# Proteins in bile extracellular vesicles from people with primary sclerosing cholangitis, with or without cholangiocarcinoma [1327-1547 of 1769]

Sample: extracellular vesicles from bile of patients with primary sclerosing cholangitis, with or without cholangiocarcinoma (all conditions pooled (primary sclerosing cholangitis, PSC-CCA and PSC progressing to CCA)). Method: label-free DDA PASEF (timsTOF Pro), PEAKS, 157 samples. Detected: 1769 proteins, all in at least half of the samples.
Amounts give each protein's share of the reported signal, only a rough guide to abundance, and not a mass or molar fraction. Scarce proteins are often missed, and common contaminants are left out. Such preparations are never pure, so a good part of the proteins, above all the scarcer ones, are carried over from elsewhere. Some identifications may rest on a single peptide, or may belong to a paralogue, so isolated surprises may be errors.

| gene name | protein id | protein name | amount (ppm) | detected in | known location |
| --- | --- | --- | --- | --- | --- |
| NAALADL2 | Q58DX5 | Inactive N-acetylated-alpha-linked acidic dipeptidase-like protein 2 | 25 | 150/157 | membrane |
| GSTT1 | P30711 | Glutathione S-transferase theta-1 | 25 | 119/157 | cytoplasm |
| UGT2B17 | O75795 | UDP-glucuronosyltransferase 2B17 | 25 | 151/157 | endoplasmic reticulum |
| EHHADH | Q08426 | Peroxisomal bifunctional enzyme | 25 | 119/157 | peroxisome |
| ABHD16A | O95870 | Phosphatidylserine lipase ABHD16A | 24 | 137/157 | membrane |
| SLC25A11 | Q02978 | Mitochondrial 2-oxoglutarate/malate carrier protein | 24 | 102/157 | mitochondrion |
| RPL19 | P84098 | Large ribosomal subunit protein eL19 | 24 | 96/157 | cytoplasm |
| SUN2 | Q9UH99 | SUN domain-containing protein 2 | 24 | 121/157 | nucleus and endosome membrane |
| SKIC3 | Q6PGP7 | Superkiller complex protein 3 | 24 | 149/157 | cytoplasm and nucleus |
| SLC6A14 | Q9UN76 | Sodium- and chloride-dependent neutral and basic amino acid transporter B(0+) | 24 | 131/157 | membrane and apical cell membrane |
| LPCAT1 | Q8NF37 | Lysophosphatidylcholine acyltransferase 1 | 24 | 144/157 | endoplasmic reticulum and Golgi |
| AKR1A1 | P14550 | Aldo-keto reductase family 1 member A1 | 24 | 113/157 | cytoplasm and cytosol |
| PLA2G1B | P04054 | Phospholipase A2 | 24 | 96/157 | secreted |
| ACSM3 | Q53FZ2 | Acyl-coenzyme A synthetase ACSM3, mitochondrial | 24 | 147/157 | mitochondrion |
| ETFB | P38117 | Electron transfer flavoprotein subunit beta | 24 | 123/157 | mitochondrion |
| ABCE1 | P61221 | ATP-binding cassette sub-family E member 1 | 24 | 139/157 | cytoplasm and mitochondrion |
| PCK2 | Q16822 | Phosphoenolpyruvate carboxykinase [GTP], mitochondrial | 24 | 128/157 | mitochondrion |
| SRSF1 | Q07955 | Serine/arginine-rich splicing factor 1 | 24 | 107/157 | cytoplasm and nucleus |
| SEC24A | O95486 | Protein transport protein Sec24A | 23 | 122/157 | cytoplasmic vesicle and copii-coated vesicle membrane |
| YBX1 | P67809 | Y-box-binding protein 1 | 23 | 132/157 | cytoplasm and nucleus |
| ALDH18A1 | P54886 | Delta-1-pyrroline-5-carboxylate synthase | 23 | 126/157 | mitochondrion |
| CORO1B | Q9BR76 | Coronin-1B | 23 | 112/157 | cytoplasm and cytoskeleton |
| TMC5 | Q6UXY8 | Transmembrane channel-like protein 5 | 23 | 127/157 | membrane |
| UGT2A3 | Q6UWM9 | UDP-glucuronosyltransferase 2A3 | 23 | 115/157 | membrane |
| RAB8A | P61006 | Ras-related protein Rab-8A | 23 | 125/157 | cell membrane and Golgi |
| UBA2 | Q9UBT2 | SUMO-activating enzyme subunit 2 | 23 | 109/157 | cytoplasm and nucleus |
| RPLP2 | P05387 | Large ribosomal subunit protein P2 | 23 | 117/157 |  |
| SLC12A7 | Q9Y666 | Solute carrier family 12 member 7 | 23 | 119/157 | cell membrane |
| MTCH2 | Q9Y6C9 | Mitochondrial carrier homolog 2 | 23 | 123/157 | mitochondrion |
| TTC39A | Q5SRH9 | Tetratricopeptide repeat protein 39A | 23 | 132/157 |  |
| PDZK1IP1 | Q13113 | PDZK1-interacting protein 1 | 23 | 122/157 | apical cell membrane |
| C4A | P0C0L4 | Complement C4-A | 23 | 119/157 | secreted and synapse |
| RPL23A | P62750 | Large ribosomal subunit protein uL23 | 23 | 102/157 | cytoplasm and nucleus |
| PARK7 | Q99497 | Parkinson disease protein 7 | 23 | 142/157 | cell membrane and cytoplasm |
| ALDH1A2 | O94788 | Retinal dehydrogenase 2 | 23 | 102/157 | cytoplasm |
| FKBP4 | Q02790 | Peptidyl-prolyl cis-trans isomerase FKBP4 | 22 | 154/157 | cytoplasm and cytosol |
| CYC1 | P08574 | Cytochrome c1, heme protein, mitochondrial | 22 | 101/157 | mitochondrion |
| TAP1 | Q03518 | Antigen peptide transporter 1 | 22 | 113/157 | endoplasmic reticulum |
| PLAUR | Q03405 | Urokinase plasminogen activator surface receptor | 22 | 123/157 | cell membrane and cell projection |
| MYO5C | Q9NQX4 | Unconventional myosin-Vc | 22 | 132/157 |  |
| NUDT4 | Q9NZJ9 | Diphosphoinositol polyphosphate phosphohydrolase 2 | 22 | 108/157 | cytoplasm |
| SEPTIN9 | Q9UHD8 | Septin-9 | 22 | 126/157 | cytoplasm and cytoskeleton |
| SLC15A4 | Q8N697 | Solute carrier family 15 member 4 | 22 | 131/157 | lysosome and endosome membrane |
| MGST1 | P10620 | Microsomal glutathione S-transferase 1 | 22 | 103/157 | endoplasmic reticulum and mitochondrion |
| PIGT | Q969N2 | GPI-anchor transamidase component PIGT | 22 | 131/157 | endoplasmic reticulum |
| SEPTIN7 | Q16181 | Septin-7 | 22 | 116/157 | cytoplasm and chromosome |
| RANBP2 | P49792 | E3 SUMO-protein ligase RanBP2 | 22 | 126/157 | nucleus and nuclear pore complex |
| NDUFB5 | O43674 | NADH dehydrogenase [ubiquinone] 1 beta subcomplex subunit 5, mitochondrial | 22 | 124/157 | mitochondrion |
| RAB4A | P20338 | Ras-related protein Rab-4A | 22 | 129/157 | membrane and cytoplasm |
| FCGR3B | O75015 | Low affinity immunoglobulin gamma Fc region receptor III-B | 22 | 104/157 | cell membrane and secreted |
| SAA2 | P0DJI9 | Serum amyloid A-2 protein | 22 | 115/157 | secreted |
| RPL17 | P18621 | Large ribosomal subunit protein uL22 | 22 | 107/157 | cytoplasm |
| CDC37 | Q16543 | Hsp90 co-chaperone Cdc37 | 22 | 124/157 | cytoplasm |
| DCUN1D1 | Q96GG9 | DCN1-like protein 1 | 22 | 144/157 | nucleus and cytoplasm |
| STIM1 | Q13586 | Stromal interaction molecule 1 | 22 | 134/157 | cell membrane and endoplasmic reticulum |
| PSMA2 | P25787 | Proteasome subunit alpha type-2 | 22 | 109/157 | cytoplasm and nucleus |
| FABP5 | Q01469 | Fatty acid-binding protein 5 | 21 | 131/157 | cytoplasm and nucleus |
| DHRS9 | Q9BPW9 | Dehydrogenase/reductase SDR family member 9 | 21 | 113/157 | microsome membrane and endoplasmic reticulum |
| CLIC4 | Q9Y696 | Chloride intracellular channel protein 4 | 21 | 130/157 | cytoplasm and cytoskeleton |
| LETM1 | O95202 | Mitochondrial proton/calcium exchanger protein | 21 | 113/157 | mitochondrion |
| PAICS | P22234 | Bifunctional phosphoribosylaminoimidazole carboxylase/phosphoribosylaminoimidazole succinocarboxamide synthetase | 21 | 130/157 |  |
| OXSR1 | O95747 | Serine/threonine-protein kinase OSR1 | 21 | 115/157 | cytoplasm |
| ACAT1 | P24752 | Acetyl-CoA acetyltransferase, mitochondrial | 21 | 117/157 | mitochondrion |
| RTN4 | Q9NQC3 | Reticulon-4 | 21 | 114/157 | endoplasmic reticulum and cell membrane |
| ETFA | P13804 | Electron transfer flavoprotein subunit alpha, mitochondrial | 21 | 107/157 | mitochondrion |
| TUBA1C | Q9BQE3 | Tubulin alpha-1C chain | 21 | 114/157 | cytoplasm and cytoskeleton |
| HLA-DRB1 | P01911 | HLA class II histocompatibility antigen, DRB1 beta chain | 21 | 129/157 | cell membrane and endoplasmic reticulum |
| TXN | P10599 | Thioredoxin | 21 | 121/157 | nucleus and cytoplasm |
| STARD10 | Q9Y365 | START domain-containing protein 10 | 21 | 110/157 | cell projection and cilium |
| IGHV3-73 | A0A0B4J1V6 | Immunoglobulin heavy variable 3-73 | 21 | 132/157 | secreted and cell membrane |
| COL6A3 | P12111 | Collagen alpha-3(VI) chain | 21 | 117/157 | secreted and extracellular space |
| APOL2 | Q9BQE5 | Apolipoprotein L2 | 21 | 126/157 | cytoplasm |
| PAPSS2 | O95340 | Bifunctional 3'-phosphoadenosine 5'-phosphosulfate synthase 2 | 21 | 122/157 |  |
| ALDH3B1 | P43353 | Aldehyde dehydrogenase family 3 member B1 | 21 | 108/157 | cell membrane |
| NDUFB8 | O95169 | NADH dehydrogenase [ubiquinone] 1 beta subcomplex subunit 8, mitochondrial | 21 | 103/157 | mitochondrion |
| ADGRG3 | Q86Y34 | Adhesion G protein-coupled receptor G3 | 20 | 116/157 | cell membrane |
| HNMT | P50135 | Histamine N-methyltransferase | 20 | 105/157 | cytoplasm |
| FARSA | Q9Y285 | Phenylalanine--tRNA ligase alpha subunit | 20 | 125/157 | cytoplasm |
| PSMB3 | P49720 | Proteasome subunit beta type-3 | 20 | 96/157 | cytoplasm and nucleus |
| ANK3 | Q12955 | Ankyrin-3 | 20 | 101/157 | cytoplasm and cytoskeleton |
| MGST3 | O14880 | Glutathione S-transferase 3, mitochondrial | 20 | 97/157 | mitochondrion |
| GNG12 | Q9UBI6 | Guanine nucleotide-binding protein G(I)/G(S)/G(O) subunit gamma-12 | 20 | 100/157 | cell membrane |
| CSNK2A1 | P68400 | Casein kinase II subunit alpha | 20 | 94/157 | nucleus |
| RPL30 | P62888 | Large ribosomal subunit protein eL30 | 20 | 108/157 | cytoplasm |
| NUMA1 | Q14980 | Nuclear mitotic apparatus protein 1 | 20 | 139/157 | nucleus and nucleoplasm |
| SORD | Q00796 | Sorbitol dehydrogenase | 20 | 91/157 | mitochondrion and cell projection |
| B2M | P61769 | Beta-2-microglobulin | 20 | 142/157 | secreted and cell surface |
| RPL10 | P27635 | Large ribosomal subunit protein uL16 | 20 | 97/157 | cytoplasm |
| CPA2 | P48052 | Carboxypeptidase A2 | 20 | 122/157 | secreted |
| DYNC1LI1 | Q9Y6G9 | Cytoplasmic dynein 1 light intermediate chain 1 | 20 | 107/157 | cytoplasm and chromosome |
| GMFG | O60234 | Glia maturation factor gamma | 20 | 111/157 |  |
| AGR2 | O95994 | Anterior gradient protein 2 homolog | 20 | 117/157 | secreted and endoplasmic reticulum |
| IYD | Q6PHW0 | Iodotyrosine deiodinase 1 | 20 | 137/157 | cell membrane and cytoplasmic vesicle membrane |
| MRC1 | P22897 | Macrophage mannose receptor 1 | 20 | 126/157 | endosome membrane and cell membrane |
| EIF4A2 | Q14240 | Eukaryotic initiation factor 4A-II | 19 | 113/157 |  |
| ADIPOQ | Q15848 | Adiponectin | 19 | 141/157 | secreted |
| NBAS | A2RRP1 | NBAS subunit of NRZ tethering complex | 19 | 130/157 | cytoplasm and endoplasmic reticulum |
| LGALS7 | P47929 | Galectin-7 | 19 | 117/157 | cytoplasm and nucleus |
| RPS16 | P62249 | Small ribosomal subunit protein uS9 | 19 | 110/157 | cytoplasm and nucleus |
| OSBP | P22059 | Oxysterol-binding protein 1 | 19 | 117/157 | cytoplasm and cytosol |
| FLII | Q13045 | Protein flightless-1 homolog | 19 | 111/157 | nucleus and cytoplasm |
| CYSTM1 | Q9H1C7 | Cysteine-rich and transmembrane domain-containing protein 1 | 19 | 114/157 | membrane |
| CYP3A4 | P08684 | Cytochrome P450 3A4 | 19 | 102/157 | endoplasmic reticulum and microsome membrane |
| IGLV2-11 | P01706 | Immunoglobulin lambda variable 2-11 | 19 | 100/157 | secreted and cell membrane |
| MX2 | P20592 | Interferon-induced GTP-binding protein Mx2 | 19 | 157/157 | cytoplasm and nucleus |
| TUBB6 | Q9BUF5 | Tubulin beta-6 chain | 19 | 118/157 | cytoplasm and cytoskeleton |
| SYNGR2 | O43760 | Synaptogyrin-2 | 19 | 102/157 | cytoplasmic vesicle membrane and cytoplasmic vesicle |
| TGOLN2 | O43493 | Trans-Golgi network integral membrane protein 2 | 18 | 90/157 | cell membrane and Golgi |
| TFF2 | Q03403 | Trefoil factor 2 | 18 | 93/157 | secreted |
| SLC5A9 | Q2M3M2 | Sodium/glucose cotransporter 4 | 18 | 144/157 | cell membrane |
| PRKCA | P17252 | Protein kinase C alpha type | 18 | 126/157 | cytoplasm and cell membrane |
| USP24 | Q9UPU5 | Ubiquitin carboxyl-terminal hydrolase 24 | 18 | 133/157 |  |
| PCBP2 | Q15366 | Poly(rC)-binding protein 2 | 18 | 110/157 | nucleus and cytoplasm |
| CARS1 | P49589 | Cysteine--tRNA ligase, cytoplasmic | 18 | 110/157 | cytoplasm |
| NCEH1 | Q6PIU2 | Neutral cholesterol ester hydrolase 1 | 18 | 118/157 | cell membrane and microsome |
| NT5C2 | P49902 | Cytosolic purine 5'-nucleotidase | 18 | 156/157 | cytoplasm and cytosol |
| SLC25A5 | P05141 | ADP/ATP translocase 2 | 18 | 87/157 | mitochondrion and membrane |
| DCXR | Q7Z4W1 | L-xylulose reductase | 18 | 119/157 | membrane |
| IGLV3-10 | A0A075B6K4 | Immunoglobulin lambda variable 3-10 | 18 | 116/157 | secreted and cell membrane |
| SERINC1 | Q9NRX5 | Serine incorporator 1 | 18 | 131/157 | endoplasmic reticulum |
| CPNE8 | Q86YQ8 | Copine-8 | 18 | 118/157 |  |
| INF2 | Q27J81 | Inverted formin-2 | 18 | 114/157 | cytoplasm and perinuclear region |
| DPM1 | O60762 | Dolichol-phosphate mannosyltransferase subunit 1 | 18 | 106/157 | endoplasmic reticulum |
| RALA | P11233 | Ras-related protein Ral-A | 18 | 103/157 | cell membrane and cleavage furrow |
| CAPZA1 | P52907 | F-actin-capping protein subunit alpha-1 | 18 | 114/157 | cytoplasm and cytoskeleton |
| SHANK2 | Q9UPX8 | SH3 and multiple ankyrin repeat domains protein 2 | 18 | 130/157 | apical cell membrane and cytoplasm |
| EIF3M | Q7L2H7 | Eukaryotic translation initiation factor 3 subunit M | 18 | 118/157 | cytoplasm |
| HSPB1 | P04792 | Heat shock protein beta-1 | 17 | 105/157 | cytoplasm and nucleus |
| EXOC5 | O00471 | Exocyst complex component 5 | 17 | 107/157 | cytoplasm and midbody |
| ATP1B3 | P54709 | Sodium/potassium-transporting ATPase subunit beta-3 | 17 | 136/157 | apical cell membrane and basolateral cell membrane |
| IGLV7-46 | A0A075B6I9 | Immunoglobulin lambda variable 7-46 | 17 | 100/157 | secreted and cell membrane |
| RAP1B | P61224 | Ras-related protein Rap-1b | 17 | 103/157 | cell membrane and cytoplasm |
| SLC43A1 | O75387 | Large neutral amino acids transporter small subunit 3 | 17 | 114/157 | cell membrane and apical cell membrane |
| SEC23A | Q15436 | Protein transport protein Sec23A | 17 | 116/157 | cytoplasmic vesicle and copii-coated vesicle membrane |
| SLC9A3 | P48764 | Sodium/hydrogen exchanger 3 | 17 | 120/157 | apical cell membrane and cell membrane |
| TMEM63A | O94886 | Mechanosensitive cation channel TMEM63A | 17 | 119/157 | lysosome and early endosome membrane |
| PIP4K2C | Q8TBX8 | Phosphatidylinositol 5-phosphate 4-kinase type-2 gamma | 17 | 100/157 | endoplasmic reticulum and cytoplasm |
| IMPDH2 | P12268 | Inosine-5'-monophosphate dehydrogenase 2 | 17 | 92/157 | cytoplasm and nucleus |
| ABCF1 | Q8NE71 | ATP-binding cassette sub-family F member 1 | 17 | 114/157 | cytoplasm and nucleus |
| IGHG3 | P01860 | Immunoglobulin heavy constant gamma 3 | 17 | 109/157 | secreted and cell membrane |
| AHNAK | Q09666 | Neuroblast differentiation-associated protein AHNAK | 17 | 109/157 | nucleus |
| ATP5MG | O75964 | ATP synthase F(0) complex subunit g, mitochondrial | 17 | 94/157 | mitochondrion |
| AIFM1 | O95831 | Apoptosis-inducing factor 1, mitochondrial | 17 | 110/157 | mitochondrion and cytoplasm |
| SNX9 | Q9Y5X1 | Sorting nexin-9 | 17 | 109/157 | cytoplasmic vesicle membrane and cell membrane |
| BDH2 | Q9BUT1 | Dehydrogenase/reductase SDR family member 6 | 17 | 117/157 | cytoplasm |
| ERG28 | Q9UKR5 | Ergosterol biosynthetic protein 28 homolog | 17 | 114/157 | endoplasmic reticulum |
| RDH10 | Q8IZV5 | Retinol dehydrogenase 10 | 17 | 116/157 | microsome membrane and endoplasmic reticulum |
| CDA | P32320 | Cytidine deaminase | 16 | 109/157 |  |
| FXYD2 | P54710 | Sodium/potassium-transporting ATPase subunit gamma | 16 | 117/157 | membrane |
| ITGA2B | P08514 | Integrin alpha-IIb | 16 | 133/157 | membrane |
| ALDH4A1 | P30038 | Delta-1-pyrroline-5-carboxylate dehydrogenase, mitochondrial | 16 | 115/157 | mitochondrion |
| ADAM9 | Q13443 | Disintegrin and metalloproteinase domain-containing protein 9 | 16 | 113/157 | cell membrane and secreted |
| PACSIN3 | Q9UKS6 | Protein kinase C and casein kinase substrate in neurons protein 3 | 16 | 121/157 | cytoplasm and cell membrane |
| HEPACAM | Q14CZ8 | Hepatic and glial cell adhesion molecule | 16 | 139/157 | cytoplasm and cell membrane |
| ITGB3 | P05106 | Integrin beta-3 | 16 | 133/157 | cell membrane and cell projection |
| PHKB | Q93100 | Phosphorylase b kinase regulatory subunit beta | 16 | 119/157 | cell membrane |
| RAB1B | Q9H0U4 | Ras-related protein Rab-1B | 16 | 113/157 | cytoplasm and membrane |
| LSR | Q86X29 | Lipolysis-stimulated lipoprotein receptor | 16 | 103/157 | cell membrane and cell junction |
| CSK | P41240 | Tyrosine-protein kinase CSK | 16 | 121/157 | cytoplasm and cell membrane |
| HNRNPD | Q14103 | Heterogeneous nuclear ribonucleoprotein D0 | 16 | 131/157 | nucleus and cytoplasm |
| VPS28 | Q9UK41 | Vacuolar protein sorting-associated protein 28 homolog | 16 | 127/157 | cell membrane and late endosome membrane |
| GPS1 | Q13098 | COP9 signalosome complex subunit 1 | 16 | 105/157 | cytoplasm and nucleus |
| FOLH1 | Q04609 | Glutamate carboxypeptidase 2 | 16 | 112/157 | cell membrane and cytoplasm |
| RNH1 | P13489 | Ribonuclease inhibitor | 16 | 111/157 | cytoplasm and nucleus |
| GET3 | O43681 | ATPase GET3 | 16 | 119/157 | cytoplasm and endoplasmic reticulum |
| EPHB4 | P54760 | Ephrin type-B receptor 4 | 16 | 116/157 | cell membrane |
| TMED1 | Q13445 | Transmembrane emp24 domain-containing protein 1 | 16 | 104/157 | cell membrane and endoplasmic reticulum |
| RHOB | P62745 | Rho-related GTP-binding protein RhoB | 16 | 112/157 | late endosome membrane and cell membrane |
| HLA-DPB1 | P04440 | HLA class II histocompatibility antigen, DP beta 1 chain | 15 | 102/157 | cell membrane and endoplasmic reticulum |
| GPR89B | P0CG08 | Golgi pH regulator B | 15 | 101/157 | Golgi |
| PLTP | P55058 | Phospholipid transfer protein | 15 | 106/157 | secreted and nucleus |
| MYH6 | P13533 | Myosin-6 | 15 | 128/157 | cytoplasm and myofibril |
| OTUB1 | Q96FW1 | Ubiquitin thioesterase OTUB1 | 15 | 93/157 | cytoplasm |
| CUL4A | Q13619 | Cullin-4A | 15 | 117/157 |  |
| GART | P22102 | Trifunctional purine biosynthetic protein adenosine-3 | 15 | 128/157 |  |
| NRP1 | O14786 | Neuropilin-1 | 15 | 114/157 | secreted and mitochondrion |
| TSPAN6 | O43657 | Tetraspanin-6 | 15 | 123/157 | membrane |
| TP53I11 | O14683 | Tumor protein p53-inducible protein 11 | 15 | 99/157 | membrane |
| RAB10 | P61026 | Ras-related protein Rab-10 | 15 | 96/157 | cytoplasmic vesicle membrane and Golgi |
| NME3 | Q13232 | Nucleoside diphosphate kinase 3 | 15 | 99/157 | mitochondrion and cytoplasm |
| COPG2 | Q9UBF2 | Coatomer subunit gamma-2 | 15 | 112/157 | cytoplasm and cytosol |
| KPNB1 | Q14974 | Importin subunit beta-1 | 15 | 126/157 | cytoplasm and nucleus |
| AACS | Q86V21 | Acetoacetyl-CoA synthetase | 15 | 129/157 | cytoplasm and cytosol |
| PSMD4 | P55036 | 26S proteasome non-ATPase regulatory subunit 4 | 15 | 121/157 |  |
| HAL | P42357 | Histidine ammonia-lyase | 15 | 99/157 |  |
| ACAD9 | Q9H845 | Complex I assembly factor ACAD9, mitochondrial | 15 | 112/157 | mitochondrion |
| CD9 | P21926 | CD9 antigen | 15 | 90/157 | cell membrane and membrane |
| SMPDL3B | Q92485 | Acid sphingomyelinase-like phosphodiesterase 3b | 15 | 144/157 | secreted and cell membrane |
| GNAZ | P19086 | Guanine nucleotide-binding protein G(z) subunit alpha | 14 | 113/157 | membrane |
| SPINT2 | O43291 | Kunitz-type protease inhibitor 2 | 14 | 97/157 | cell membrane and cytoplasm |
| OPA1 | O60313 | Dynamin-like GTPase OPA1, mitochondrial | 14 | 110/157 | mitochondrion |
| CARMIL1 | Q5VZK9 | F-actin-uncapping protein LRRC16A | 14 | 113/157 | cytoplasm and cytoskeleton |
| ARAF | P10398 | Serine/threonine-protein kinase A-Raf | 14 | 120/157 |  |
| FCGR2A | P12318 | Low affinity immunoglobulin gamma Fc region receptor II-a | 14 | 110/157 | cell membrane |
| SLC40A1 | Q9NP59 | Ferroportin | 14 | 136/157 | cell membrane and basolateral cell membrane |
| H2AJ | Q9BTM1 | Histone H2A.J | 14 | 89/157 | nucleus and chromosome |
| FRRS1 | Q6ZNA5 | Ferric-chelate reductase 1 | 14 | 117/157 | membrane |
| FGR | P09769 | Tyrosine-protein kinase Fgr | 14 | 110/157 | cell membrane and cell projection |
| TMEM106B | Q9NUM4 | Transmembrane protein 106B | 14 | 114/157 | late endosome membrane and lysosome |
| NDUFB3 | O43676 | NADH dehydrogenase [ubiquinone] 1 beta subcomplex subunit 3 | 14 | 83/157 | mitochondrion |
| PHKA2 | P46019 | Phosphorylase b kinase regulatory subunit alpha, liver isoform | 14 | 99/157 | cell membrane |
| PDIA5 | Q14554 | Protein disulfide-isomerase A5 | 14 | 128/157 | endoplasmic reticulum |
| ANXA10 | Q9UJ72 | Annexin A10 | 14 | 112/157 |  |
| RAB25 | P57735 | Ras-related protein Rab-25 | 14 | 103/157 | cell membrane and cytoplasmic vesicle |
| CYBRD1 | Q53TN4 | Plasma membrane ascorbate-dependent reductase CYBRD1 | 14 | 118/157 | cell membrane and apical cell membrane |
| COPS7B | Q9H9Q2 | COP9 signalosome complex subunit 7b | 14 | 119/157 | cytoplasm and nucleus |
| FAM3B | P58499 | Protein FAM3B | 14 | 110/157 | secreted |
| PRXL2A | Q9BRX8 | Peroxiredoxin-like 2A | 14 | 121/157 | cytoplasm and secreted |
| SMIM24 | O75264 | Small integral membrane protein 24 | 14 | 111/157 | membrane |
| STK24 | Q9Y6E0 | Serine/threonine-protein kinase 24 | 14 | 105/157 | cytoplasm and nucleus |
| RAB5A | P20339 | Ras-related protein Rab-5A | 14 | 112/157 | cell membrane and early endosome membrane |
| TKT | P29401 | Transketolase | 14 | 89/157 |  |
| RPL9 | P32969 | Large ribosomal subunit protein uL6 | 14 | 84/157 | cytoplasm |
| ZW10 | O43264 | Centromere/kinetochore protein zw10 homolog | 14 | 130/157 | cytoplasm and endoplasmic reticulum |
| SSR1 | P43307 | Translocon-associated protein subunit alpha | 14 | 105/157 | endoplasmic reticulum |
| ATP11B | Q9Y2G3 | Phospholipid-transporting ATPase IF | 14 | 90/157 | recycling endosome membrane and early endosome |
| SFN | P31947 | 14-3-3 protein sigma | 14 | 132/157 | cytoplasm and nucleus |
| IGHV3-74 | A0A0B4J1X5 | Immunoglobulin heavy variable 3-74 | 14 | 109/157 | secreted and cell membrane |
| RPL27 | P61353 | Large ribosomal subunit protein eL27 | 14 | 101/157 | cytoplasm and cytosol |
| SLC35B2 | Q8TB61 | Adenosine 3'-phospho 5'-phosphosulfate transporter 1 | 13 | 101/157 | Golgi |
| ARFIP1 | P53367 | Arfaptin-1 | 13 | 108/157 | Golgi |